# GLYMA_06G020700 (Methyltransferase) in Glycine max [I1K7G0]

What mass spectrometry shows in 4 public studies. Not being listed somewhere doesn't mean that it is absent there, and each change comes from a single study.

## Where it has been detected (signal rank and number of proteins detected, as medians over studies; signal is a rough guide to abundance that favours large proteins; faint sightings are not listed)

- radicle; rank 630 of 3100 (1 study)
- root; rank 1000 of 5500 (1 study)
- leaf; rank 2900 of 4500 (2 studies, 850 to 4900)

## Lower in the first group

- flooding (2 days) vs non-flooded, in wild type, in roots including hypocotyl of 4-day-old soybean seedlings, cultivar Enrei: 1.7× (n=3)
- flooding (2 days) vs non-flooded, in mutant line, in roots including hypocotyl of 4-day-old soybean seedlings, flooding-tolerant mutant line: 2.2× (n=3)